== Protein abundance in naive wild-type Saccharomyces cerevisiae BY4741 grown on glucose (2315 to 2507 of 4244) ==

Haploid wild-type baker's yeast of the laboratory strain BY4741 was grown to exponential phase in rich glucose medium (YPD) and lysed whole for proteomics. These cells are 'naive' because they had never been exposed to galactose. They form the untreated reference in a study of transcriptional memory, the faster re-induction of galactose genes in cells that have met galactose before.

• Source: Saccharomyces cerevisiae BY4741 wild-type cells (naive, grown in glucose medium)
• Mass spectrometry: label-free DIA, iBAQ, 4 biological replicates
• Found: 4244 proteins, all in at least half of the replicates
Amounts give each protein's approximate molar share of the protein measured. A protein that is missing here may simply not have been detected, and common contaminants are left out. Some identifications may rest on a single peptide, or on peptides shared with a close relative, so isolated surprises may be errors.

• SKY1: 8.6 ppm
• DEG1: 8.6 ppm
• RSM25: 8.6 ppm
• POM34: 8.6 ppm
• COX20: 8.6 ppm
• MDM35: 8.6 ppm
• RRT2: 8.6 ppm
• APL3: 8.6 ppm
• RQC1: 8.6 ppm
• YKU80: 8.5 ppm
• HOT13: 8.5 ppm
• MUM3: 8.5 ppm
• YME2: 8.5 ppm
• TOM7: 8.5 ppm
• ATP18: 8.5 ppm
• MRPL11: 8.5 ppm
• APL2: 8.5 ppm
• YFR016C: 8.5 ppm
• NDI1: 8.5 ppm
• MED4: 8.4 ppm
• ADA2: 8.4 ppm
• YAH1: 8.4 ppm
• SKG1: 8.4 ppm
• YOR020W-A: 8.4 ppm
• POL1: 8.4 ppm
• FAA3: 8.4 ppm
• DSS4: 8.4 ppm
• PBP2: 8.4 ppm
• CBP4: 8.3 ppm
• GDH3: 8.3 ppm
• ANT1: 8.3 ppm
• SWH1: 8.3 ppm
• SEC9: 8.3 ppm
• MSN2: 8.3 ppm
• SWI1: 8.3 ppm
• MSI1: 8.2 ppm
• INO80: 8.2 ppm
• MGR1: 8.2 ppm
• GDE1: 8.2 ppm
• RHO5: 8.2 ppm
• ABZ2: 8.2 ppm
• MPD1: 8.2 ppm
• RTT10: 8.2 ppm
• YPR098C: 8.2 ppm
• SUM1: 8.1 ppm
• MCD4: 8.1 ppm
• SLM1: 8.1 ppm
• THP2: 8.1 ppm
• CAT2: 8 ppm
• MOT3: 8 ppm
• YBR062C: 7.9 ppm
• TAF11: 7.9 ppm
• SHO1: 7.9 ppm
• ISC1: 7.9 ppm
• CFT2: 7.9 ppm
• CDC25: 7.9 ppm
• MRPL40: 7.9 ppm
• PCF11: 7.9 ppm
• GPM2: 7.9 ppm
• BLM10: 7.9 ppm
• SER3: 7.9 ppm
• ENV9: 7.9 ppm
• NYV1: 7.9 ppm
• UBX5: 7.9 ppm
• GCR2: 7.9 ppm
• YHR097C: 7.9 ppm
• DOT6: 7.9 ppm
• VPS51: 7.8 ppm
• SPB4: 7.8 ppm
• HDA1: 7.8 ppm
• MRPL28: 7.8 ppm
• LNP1: 7.8 ppm
• TRI1: 7.8 ppm
• FAR8: 7.8 ppm
• AIF1: 7.8 ppm
• TIM54: 7.8 ppm
• UBP10: 7.7 ppm
• GPN2: 7.7 ppm
• COX23: 7.7 ppm
• MSS51: 7.7 ppm
• KEX1: 7.7 ppm
• RSM23: 7.7 ppm
• SEC3: 7.7 ppm
• MAD1: 7.7 ppm
• NUP85: 7.7 ppm
• SPE4: 7.7 ppm
• FCP1: 7.7 ppm
• MRPL22: 7.7 ppm
• SLM4: 7.7 ppm
• RSM24: 7.7 ppm
• YDL157C: 7.7 ppm
• YGL082W: 7.6 ppm
• COA6: 7.6 ppm
• CTK3: 7.6 ppm
• PRP11: 7.6 ppm
• IES2: 7.6 ppm
• SOK2: 7.6 ppm
• YDR061W: 7.6 ppm
• YCR061W: 7.6 ppm
• PEA2: 7.6 ppm
• YLR225C: 7.6 ppm
• BUL1: 7.6 ppm
• MIT1: 7.5 ppm
• PSK1: 7.5 ppm
• POT1: 7.5 ppm
• AIR1: 7.5 ppm
• URH1: 7.5 ppm
• BPT1: 7.5 ppm
• THG1: 7.5 ppm
• RNH201: 7.5 ppm
• TBF1: 7.5 ppm
• DNF2: 7.5 ppm
• TPO3: 7.4 ppm
• TIM21: 7.4 ppm
• MID2: 7.4 ppm
• EAF3: 7.4 ppm
• YOR238W: 7.4 ppm
• DOP1: 7.4 ppm
• EPT1: 7.4 ppm
• ACS1: 7.4 ppm
• MZM1: 7.4 ppm
• AFG3: 7.4 ppm
• PEX25: 7.3 ppm
• YMR130W: 7.3 ppm
• BUD32: 7.3 ppm
• DUO1: 7.3 ppm
• STE12: 7.3 ppm
• MIG1: 7.3 ppm
• PGC1: 7.2 ppm
• RDH54: 7.2 ppm
• APM1: 7.2 ppm
• MRPL7: 7.2 ppm
• PPN2: 7.2 ppm
• UNG1: 7.2 ppm
• ALG1: 7.2 ppm
• SKG6: 7.2 ppm
• VPS52: 7.2 ppm
• YLR162W: 7.2 ppm
• ROD1: 7.1 ppm
• ALF1: 7.1 ppm
• HXT6: 7.1 ppm
• URM1: 7.1 ppm
• MVP1: 7.1 ppm
• TFB5: 7.1 ppm
• AIM10: 7.1 ppm
• PTA1: 7.1 ppm
• IES5: 7.1 ppm
• SDH5: 7.1 ppm
• RTR1: 7.1 ppm
• ECM32: 7.1 ppm
• MTQ2: 7.1 ppm
• ADH4: 7.1 ppm
• CLA4: 7.1 ppm
• MCM7: 7 ppm
• FMP42: 7 ppm
• ERP5: 7 ppm
• BRE2: 7 ppm
• ALD2: 7 ppm
• BMT6: 7 ppm
• PPZ1: 7 ppm
• SPC24: 6.9 ppm
• RIM2: 6.9 ppm
• SAM35: 6.9 ppm
• ANR2: 6.9 ppm
• PLP1: 6.9 ppm
• THO2: 6.9 ppm
• AIM36: 6.9 ppm
• SMC1: 6.9 ppm
• HSH155: 6.8 ppm
• RSR1: 6.8 ppm
• SGF73: 6.8 ppm
• NRK1: 6.8 ppm
• OSH3: 6.8 ppm
• JJJ3: 6.8 ppm
• YGL108C: 6.8 ppm
• AIR2: 6.8 ppm
• FYV6: 6.8 ppm
• FMC1: 6.8 ppm
• LOA1: 6.7 ppm
• RAF1: 6.7 ppm
• MRPL39: 6.7 ppm
• SGD1: 6.7 ppm
• GUP1: 6.7 ppm
• RAX2: 6.7 ppm
• HNT2: 6.7 ppm
• BOL3: 6.6 ppm
• PEX15: 6.6 ppm
• IOC2: 6.6 ppm
• ALG11: 6.6 ppm
• MLP2: 6.6 ppm
• SCT1: 6.6 ppm
• SPE1: 6.6 ppm
• ALR1: 6.6 ppm